# Streptomyces albus SSHG_01240 – Pyruvate dehydrogenase E1 component

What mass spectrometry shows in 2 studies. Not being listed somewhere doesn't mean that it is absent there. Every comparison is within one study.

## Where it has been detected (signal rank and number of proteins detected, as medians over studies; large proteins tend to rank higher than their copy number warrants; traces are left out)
* cultured cells  #570 of 1800 (2 studies, 380 to 760)

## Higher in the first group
* 1 copy of CYP119 vs control strain without CYP119 — Streptomyces albus cultures grown in test tubes for 1 day — 3.3x (n=6)
* 3 copies of CYP119 vs control strain without CYP119 — Streptomyces albus cultures grown in test tubes for 1 day — 4.2x (n=6)